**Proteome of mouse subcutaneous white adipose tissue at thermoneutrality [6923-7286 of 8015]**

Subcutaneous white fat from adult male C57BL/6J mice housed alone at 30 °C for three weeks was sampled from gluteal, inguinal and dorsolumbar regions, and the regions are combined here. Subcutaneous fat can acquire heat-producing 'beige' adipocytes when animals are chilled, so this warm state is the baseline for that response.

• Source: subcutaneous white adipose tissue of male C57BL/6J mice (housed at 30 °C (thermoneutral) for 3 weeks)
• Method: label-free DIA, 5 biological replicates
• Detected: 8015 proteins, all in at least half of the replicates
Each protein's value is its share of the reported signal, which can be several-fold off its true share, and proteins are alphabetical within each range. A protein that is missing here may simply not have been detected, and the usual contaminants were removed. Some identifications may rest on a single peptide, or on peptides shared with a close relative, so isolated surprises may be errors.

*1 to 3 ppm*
Alpha-aminoadipic semialdehyde synthase, mitochondrial (Aass); Prostatic acid phosphatase (Acp3); Long-chain-fatty-acid--CoA ligase ACSBG2 (Acsbg2); Disintegrin and metalloproteinase domain-containing protein 23 (Adam23); Arf-GAP with dual PH domain-containing protein 2 (Adap2); Adenylate cyclase type 9 (Adcy9); 1-acyl-sn-glycerol-3-phosphate acyltransferase epsilon (Agpat5); Alanine--glyoxylate aminotransferase (Agxt); A-kinase anchor protein 8-like (Akap8l); Chitobiosyldiphosphodolichol beta-mannosyltransferase (Alg1); Dol-P-Man:Man(5)GlcNAc(2)-PP-Dol alpha-1,3-mannosyltransferase (Alg3); Polyunsaturated fatty acid lipoxygenase ALOX12 (Alox12); Alsin (Als2); Angiomotin-like protein 1 (Amotl1); Protein angel homolog 2 (Angel2); Ankyrin repeat domain-containing protein 27 (Ankrd27); Ankyrin repeat and sterile alpha motif domain-containing protein 1B (Anks1b); Anthrax toxin receptor 1 (Antxr1); AP-4 complex subunit mu-1 (Ap4m1); Amyloid-beta A4 precursor protein-binding family A member 1 (Apba1); Androgen receptor (Ar); Arf-GAP with Rho-GAP domain, ANK repeat and PH domain-containing protein 3 (Arap3); Rho guanine nucleotide exchange factor 40 (Arhgef40); AT-rich interactive domain-containing protein 2 (Arid2); Protein ARK2N (Ark2n); ADP-ribosylation factor-like protein 6-interacting protein 4 (Arl6ip4); ADP-ribosylation factor-like protein 6-interacting protein 6 (Arl6ip6); Sarcoplasmic/endoplasmic reticulum calcium ATPase regulator ARLN (Arln).
Armadillo repeat-containing X-linked protein 3 (Armcx3); Arylsulfatase G (Arsg); Ecto-ADP-ribosyltransferase 4 (Art4); Neutral ceramidase (Asah2); Cysteine protease ATG4C (Atg4c); V-type proton ATPase subunit G 3 (Atp6v1g3); Copper-transporting ATPase 1 (Atp7a); Ataxin-1 (Atxn1); Small ribosomal subunit protein mS38 (Aurkaip1); Beta-1,3-galactosyltransferase 6 (B3galt6); BCL11 transcription factor A (Bcl11a); Bone morphogenetic protein receptor type-1A (Bmpr1a); Serine/threonine-protein kinase B-raf (Braf); Integrator complex assembly factor BRAT1 (Brat1); 18S rRNA (guanine-N(7))-methyltransferase (Bud23); Calcitonin gene-related peptide type 1 receptor (Calcrl); Calpain-3 (Capn3); Protein CASC3 (Casc3); Coiled-coil domain-containing protein 174 (Ccdc174); Coiled-coil domain-containing protein 97 (Ccdc97); C-C motif chemokine 19 (Ccl19); C-C motif chemokine 8 (Ccl8); G1/S-specific cyclin-D2 (Ccnd2); Cdc42 effector protein 2 (Cdc42ep2); Cadherin-related family member 2 (Cdhr2); Cyclin-dependent kinase inhibitor 1C (Cdkn1c); Cell adhesion molecule CEACAM1 (Ceacam1/Ceacam2); Putative glutathione-specific gamma-glutamylcyclotransferase 2 (Chac2).
Mitochondrial intermembrane space import and assembly protein 40 (Chchd4); Chromodomain-helicase-DNA-binding protein 8 (Chd8); Calcineurin B homologous protein 2 (Chp2); Carbohydrate sulfotransferase 14 (Chst14); Calcium and integrin-binding protein 1 (Cib1); Ciliary microtubule associated protein 1A (Cimap1a); Ciliary microtubule associated protein 1B (Cimap1b); H(+)/Cl(-) exchange transporter 3 (Clcn3/Clcn4/Clcn5); H(+)/Cl(-) exchange transporter 4 (Clcn4); Claudin-15 (Cldn15); C-type lectin domain family 7 member A (Clec7a); Protein CLN8 (Cln8); Contactin-1 (Cntn1); Protein cordon-bleu (Cobl); Collagen alpha-1(VIII) chain (Col8a1); Coordinator of PRMT5 and differentiation stimulator (Coprs); Catenin alpha-2 (Ctnna2); Cytochrome P450 2A12 (Cyp2a12); Cytochrome P450 2B10 (Cyp2b10); Cytohesin-1 (Cyth1); D-2-hydroxyglutarate dehydrogenase, mitochondrial (D2hgdh); Disheveled-associated activator of morphogenesis 2 (Daam2); Dopamine beta-hydroxylase (Dbh); DDB1- and CUL4-associated factor 5 (Dcaf5); DDB1- and CUL4-associated factor 6 (Dcaf6); Aromatic-L-amino-acid decarboxylase (Ddc); Probable ATP-dependent RNA helicase DDX10 (Ddx10); Probable ATP-dependent RNA helicase DDX20 (Ddx20).
DENN domain-containing protein 5B (Dennd5b); DNA fragmentation factor subunit beta (Dffb); Delta(24)-sterol reductase (Dhcr24); ATP-dependent RNA helicase DHX8 (Dhx8); Divergent protein kinase domain 1A (Dipk1a); Distal membrane-arm assembly complex protein 2 (Dmac2); Dynein axonemal light chain 4 (Dnal4); DNA (cytosine-5)-methyltransferase 3A (Dnmt3a); Dipeptidase 2 (Dpep2); Diphthine--ammonia ligase (Dph6); Dihydropyrimidinase (Dpys); Desmoglein-2 (Dsg2); Probable E3 ubiquitin-protein ligase DTX2 (Dtx2); Dynein light chain Tctex-type protein 2 (Dynlt2); Dual specificity tyrosine-phosphorylation-regulated kinase 1A (Dyrk1a); Epidermal growth factor-like protein 7 (Egfl7); Histone-lysine N-methyltransferase EHMT1 (Ehmt1); Histone-lysine N-methyltransferase EHMT2 (Ehmt2); ETS-related transcription factor Elf-2 (Elf2); ETS-related transcription factor Elf-4 (Elf4); E1A-binding protein p400 (Ep400); Ectopic P granules protein 5 homolog (Epg5); Ephrin type-B receptor 4 (Ephb4); Splicing factor ESS-2 homolog (Ess2); Exonuclease 3'-5' domain-containing protein 2 (Exd2); Exocyst complex component 3-like protein 4 (Exoc3l4); Fatty-acid amide hydrolase 1 (Faah); Fatty acid-binding protein, intestinal (Fabp2).
Acyl-CoA 6-desaturase (Fads2); Protein FAM168A (Fam168a); Protein FAM76A (Fam76a); FAST kinase domain-containing protein 2, mitochondrial (Fastkd2); Low affinity immunoglobulin epsilon Fc receptor (Fcer2); FK506-binding protein-like (Fkbpl); Vascular endothelial growth factor receptor 3 (Flt4); Plasma alpha-L-fucosidase (Fuca2); FUN14 domain-containing protein 1 (Fundc1); Glutamyl-tRNA(Gln) amidotransferase subunit B, mitochondrial (Gatb); Hexokinase-4 (Gck); Gem-associated protein 2 (Gemin2); GTPase IMAP family member 5 (Gimap5); Beta-galactosidase-1-like protein (Glb1l); Glycosyltransferase 8 domain-containing protein 1 (Glt8d1); Guanine nucleotide-binding protein subunit alpha-14 (Gna14); Guanine nucleotide-binding protein-like 3 (Gnl3); N-acetylglucosamine-1-phosphotransferase subunit gamma (Gnptg); Golgi membrane protein 1 (Golm1); Glutathione S-transferase A2 (Gsta2/Gsta1); 5-taurinomethyluridine-[tRNA] synthase subunit GTPB3, mitochondrial (Gtpbp3); Histone H1.3 (H1-3); Intracellular hyaluronan-binding protein 4 (Habp4); HAUS augmin-like complex subunit 8 (Haus8); Hydroxycarboxylic acid receptor 2 (Hcar2); Histone deacetylase 5 (Hdac5); BLOC-3 complex member HPS1 (Hps1); Intraflagellar transport protein 74 homolog (Ift74).
Insulin-like growth factor 1 receptor (Igf1r); Protein ILRUN (Ilrun); U3 small nucleolar ribonucleoprotein protein IMP4 (Imp4); Integrator complex subunit 6 (Ints6); Interferon regulatory factor 2 (Irf2); Interferon-stimulated gene 20 kDa protein (Isg20); Integrin alpha-8 (Itga8); Integrin alpha-9 (Itga9); Integral membrane protein 2C (Itm2c); Protein jagged-1 (Jag1); Glycine N-acyltransferase-like protein Keg1 (Keg1); Protein KHNYN (Khnyn); Uncharacterized protein KIAA1671 (Kiaa1671); Uncharacterized protein KIAA2013 (Kiaa2013); Kinesin-like protein KIF21A (Kif21a); KICSTOR complex protein kaptin (Kptn); Low density lipoprotein receptor adapter protein 1 (Ldlrap1); LEM domain-containing protein 1 (Lemd1); Protein lin-9 homolog (Lin9); Leucine-rich repeat-containing protein 1 (Lrrc1); Large subunit GTPase 1 homolog (Lsg1); Protein LSM14 homolog B (Lsm14b); Latent-transforming growth factor beta-binding protein 1 (Ltbp1); Protein LTV1 homolog (Ltv1); Macoilin (Maco1); Mitochondrial assembly of ribosomal large subunit protein 1 (Malsu1); Protein MANBAL (Manbal); Dual specificity mitogen-activated protein kinase kinase 5 (Map2k5).
Dual specificity mitogen-activated protein kinase kinase 7 (Map2k7); Methionine--tRNA ligase, mitochondrial (Mars2); Methyl-CpG-binding domain protein 1 (Mbd1); Metallo-beta-lactamase domain-containing protein 1 (Mblac1); DNA replication licensing factor MCM6 (Mcm6); Mediator of RNA polymerase II transcription subunit 11 (Med11); Mediator of RNA polymerase II transcription subunit 22 (Med22); Mediator of RNA polymerase II transcription subunit 27 (Med27); Protein MENT (Ment); Hepatocyte growth factor receptor (Met); Vacuolar fusion protein MON1 homolog B (Mon1b); Mortality factor 4-like protein 2 (Morf4l2); M-phase-specific PLK1-interacting protein (Mplkip); Large ribosomal subunit protein bL33m (Mrpl33); Methylsterol monooxygenase 1 (Msmo1); Macrophage-stimulating protein receptor (Mst1r); Myotubularin-related protein 10 (Mtmr10); Multivesicular body subunit 12B (Mvb12b); N-alpha-acetyltransferase 80 (Naa80); Glutamine-dependent NAD(+) synthetase (Nadsyn1); Neurobeachin-like protein 2 (Nbeal2); Nuclear receptor coactivator 7 (Ncoa7); Nuclear transcription factor Y subunit alpha (Nfya); Notchless protein homolog 1 (Nle1); Nicotinamide/nicotinic acid mononucleotide adenylyltransferase 1 (Nmnat1); Nucleolar complex protein 3 homolog (Noc3l); Nucleolar protein 12 (Nol12); Nuclear receptor subfamily 2 group C member 2 (Nr2c2).
Nutritionally-regulated adipose and cardiac-enriched protein (Nrac); Protein FAN (Nsmaf); 5'-nucleotidase domain-containing protein 3 (Nt5dc3); Neurotrimin (Ntm); Nucleoporin NUP188 (Nup188); 2'-5'-oligoadenylate synthase-like protein 2 (Oasl2); Oligophrenin-1 (Ophn1); Olfactory receptor 5P60 (Or5p60); ORM1-like protein 1 (Ormdl1); Oxidoreductase-like domain-containing protein 1 (Oxld1); Ig heavy chain V region MOPC 141 (P01819); Proton-activated chloride channel (Pacc1); Inactive serine protease PAMR1 (Pamr1); PAN2-PAN3 deadenylation complex catalytic subunit Pan2 (Pan2); PAN2-PAN3 deadenylation complex subunit Pan3 (Pan3); Progestin and adipoQ receptor family member 4 (Paqr4); Prostate androgen-regulated mucin-like protein 1 homolog (Parm1); InaD-like protein (Patj/Mpdz); Protein-L-isoaspartate O-methyltransferase domain-containing protein 2 (Pcmtd2); 3',5'-cyclic-AMP phosphodiesterase 4D (Pde4d); Platelet endothelial aggregation receptor 1 (Pear1); Peroxisome biogenesis factor 10 (Pex10); Peroxisomal membrane protein 11C (Pex11g); Peroxisomal biogenesis factor 39 (Pex39); Phagosome assembly factor 1 (Phaf1); Phosphorylase b kinase gamma catalytic chain, liver/testis isoform (Phkg2); Pleckstrin homology-like domain family B member 2 (Phldb2); E3 SUMO-protein ligase PIAS1 (Pias1/Pias2).
Piezo-type mechanosensitive ion channel component 1 (Piezo1); Piezo-type mechanosensitive ion channel component 2 (Piezo2); Phosphatidylinositol 4,5-bisphosphate 3-kinase catalytic subunit gamma isoform (Pik3cg); Phosphatidylinositol 4-phosphate 5-kinase type-1 alpha (Pip5k1a); E3 ubiquitin-protein ligase Praja-1 (Pja1); E3 ubiquitin-protein ligase Praja-2 (Pja2); Polycystin-2 (Pkd2); cAMP-dependent protein kinase inhibitor alpha (Pkia); 1-phosphatidylinositol 4,5-bisphosphate phosphodiesterase delta-3 (Plcd3); Pleckstrin homology domain-containing family H member 1 (Plekhh1); Arginine/serine-rich protein PNISR (Pnisr); RNA-binding protein PNO1 (Pno1); Centrosomal protein POC5 (Poc5); DNA polymerase delta subunit 3 (Pold3); POU domain class 2-associating factor 1 (Pou2af1); Serine/threonine-protein phosphatase 2A 55 kDa regulatory subunit B gamma isoform (Ppp2r2c); Serine/threonine-protein phosphatase 4 regulatory subunit 3B (Ppp4r3b); DNA primase large subunit (Prim2); Protein kinase C iota type (Prkci); Mitochondrial ribonuclease P catalytic subunit (Prorp); Protein PRRC2B (Prrc2b); Transmembrane gamma-carboxyglutamic acid protein 3 (Prrg3); UPF0488 protein C8orf33 homolog (Q3U6N9); Sulfhydryl oxidase 2 (Qsox2); Ras-specific guanine nucleotide-releasing factor RalGPS2 (Ralgps2); RasGAP-activating-like protein 1 (Rasal1); Ras-like protein family member 12 (Rasl12); REST corepressor 1 (Rcor1).
REST corepressor 3 (Rcor3/Rcor1); RELT-like protein 1 (Rell1); GTP-binding protein REM 1 (Rem1); RNA exonuclease 4 (Rexo4); Replication factor C subunit 1 (Rfc1); Regulatory factor X-associated protein (Rfxap); RAB6A-GEF complex partner protein 2 (Rgp1); Regulator of G-protein signaling 18 (Rgs18); Blood group Rh(D) polypeptide (Rhd); Ribonuclease P protein subunit p40 (Rpp40); Pseudouridylate synthase RPUSD2 (Rpusd2); Receptor-transporting protein 4 (Rtp4); Runt-related transcription factor 1 (Runx1); Retinoic acid receptor RXR-beta (Rxrb); Protein SAAL1 (Saal1); Histone deacetylase complex subunit SAP130 (Sap130); Scinderin (Scin); Succinate dehydrogenase assembly factor 3, mitochondrial (Sdhaf3); SEC14-like protein 4 (Sec14l4); Neuronal-specific septin-3 (Septin3); Secretion-regulating guanine nucleotide exchange factor (Sergef); Histone-lysine N-methyltransferase SETDB1 (Setdb1); SH2 domain-containing protein 1A (Sh2d1a); E3 ubiquitin-protein ligase SH3RF1 (Sh3rf1); Paired amphipathic helix protein Sin3b (Sin3b); NAD-dependent protein deacetylase sirtuin-3 (Sirt3); Urea transporter 1 (Slc14a1); Monocarboxylate transporter 4 (Slc16a3).
Mitochondrial ornithine transporter 1 (Slc25a15); Mitochondrial glutathione transporter SLC25A40 (Slc25a40); Sulfate transporter (Slc26a2); Long-chain fatty acid transport protein 2 (Slc27a2); Solute carrier family 22 member 18 (Slc67a1); Sodium- and chloride-dependent taurine transporter (Slc6a6/Slc6a2/Slc6a13); Sodium/hydrogen exchanger 7 (Slc9a7); Antileukoproteinase (Slpi); Ribosome biogenesis protein SLX9 homolog (Slx9); Structural maintenance of chromosomes protein 2 (Smc2); Essential MCU regulator, mitochondrial (Smdt1); Nonsense-mediated mRNA decay factor SMG5 (Smg5); Nonsense-mediated mRNA decay factor SMG7 (Smg7); Nonsense-mediated mRNA decay factor SMG8 (Smg8); Synaptosomal-associated protein 25 (Snap25); Smad nuclear-interacting protein 1 (Snip1); Sterol O-acyltransferase 1 (Soat1); Cytospin-A (Specc1l); Spindlin interactor and repressor of chromatin-binding protein (Spindoc); StAR-related lipid transfer protein 3 (Stard3); Stanniocalcin-2 (Stc2); Stonin-1 (Ston1); STAGA complex 65 subunit gamma (Supt7l); Transcription initiation factor TFIID subunit 4B (Taf4b); T-complex protein 11-like protein 2 (Tcp11l2); Tyrosyl-DNA phosphodiesterase 1 (Tdp1); Tudor domain-containing protein 3 (Tdrd3); Alpha-globin transcription factor CP2 (Tfcp2).
Tissue factor pathway inhibitor (Tfpi); Transforming growth factor beta-1 proprotein (Tgfb1); TGF-beta receptor type-1 (Tgfbr1); Transducin-like enhancer protein 1 (Tle1); Delta(14)-sterol reductase TM7SF2 (Tm7sf2); Voltage-gated chloride channel TMC4 (Tmc4); Transmembrane protein 161A (Tmem161a); Transmembrane protein 208 (Tmem208); Transmembrane protein 234 (Tmem234); Transmembrane protein 35B (Tmem35b); Transmembrane protein 41A (Tmem41a); Tumor necrosis factor alpha-induced protein 2 (Tnfaip2); Tenomodulin (Tnmd); Trinucleotide repeat-containing gene 6B protein (Tnrc6b); TOM1-like protein 1 (Tom1l1); T-cell receptor alpha chain constant (Trac); TRAF3-interacting JNK-activating modulator (Traf3ip3); Transcription intermediary factor 1-alpha (Trim24); Hamartin (Tsc1); TSC22 domain family protein 1 (Tsc22d1); Tetraspanin-31 (Tspan31); Tetratricopeptide repeat protein 28 (Ttc28); Tubby-related protein 3 (Tulp3); Ubiquitin-associated and SH3 domain-containing protein B (Ubash3b); Ubiquitin-conjugating enzyme E2 J2 (Ube2j2); E3 ubiquitin-protein ligase UBR5 (Ubr5); UDP-glucuronosyltransferase 1A1 (Ugt1a1); E3 ubiquitin-protein ligase UHRF2 (Uhrf2).
Protein unc-13 homolog D (Unc13d); Putative E3 ubiquitin-protein ligase UNKL (Unkl); Uroplakin-1b (Upk1b); Up-regulator of cell proliferation (Urgcp); Ubiquitin carboxyl-terminal hydrolase 32 (Usp32); U3 small nucleolar RNA-associated protein 18 homolog (Utp18); Protein UXT (Uxt); Guanine nucleotide exchange factor VAV3 (Vav3); von Willebrand factor A domain-containing protein 5B2 (Vwa5b2); WD repeat-containing protein 20 (Wdr20); WD repeat-containing protein 3 (Wdr3); tRNA (guanine-N(7)-)-methyltransferase non-catalytic subunit WDR4 (Wdr4); WD repeat-containing protein 46 (Wdr46); NEDD4-like E3 ubiquitin-protein ligase WWP2 (Wwp2); XIAP-associated factor 1 (Xaf1); DNA repair protein XRCC1 (Xrcc1); YEATS domain-containing protein 4 (Yeats4); Endoribonuclease ZC3H12A (Zc3h12a/Zc3h12c); Palmitoyltransferase ZDHHC17 (Zdhhc17); mRNA decay activator protein ZFP36L2 (Zfp36l2); Zinc finger MYND domain-containing protein 11 (Zmynd11); Zinc finger protein 24 (Znf24); Zinc finger protein 318 (Znf318); Zinc finger protein 330 (Znf330); Zinc finger protein 524 (Znf524); Zinc finger protein 740 (Znf740); Zinc finger SWIM domain-containing protein 8 (Zswim8); Outer kinetochore KNL1 complex subunit ZWINT (Zwint).